== Bacteroides thetaiotaomicron Lipopolysaccharide-assembly (BT_4376) [Q89ZK1] ==

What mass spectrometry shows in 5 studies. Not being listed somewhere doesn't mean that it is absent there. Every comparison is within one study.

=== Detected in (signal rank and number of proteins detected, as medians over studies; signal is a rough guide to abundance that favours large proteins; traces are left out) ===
cultured cells; #1100 of 2000 (3 studies, 1100 to 1300)
cultured cells (Bacteroides thetaiotaomicron with Agathobacter rectalis); #1400 of 2000 (1 study)

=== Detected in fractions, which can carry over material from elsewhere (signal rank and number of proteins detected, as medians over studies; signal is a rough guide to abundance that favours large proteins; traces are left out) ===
cultured cells, membranes; #190 of 3200 (1 study)

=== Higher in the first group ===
outer membrane vesicles from cultures of Bacteroides thetaiotaomicron VPI-5482 | glucose-6-phosphate dehydrogenase (BT1221) deletion vs wild type | 2.3-fold (n=5)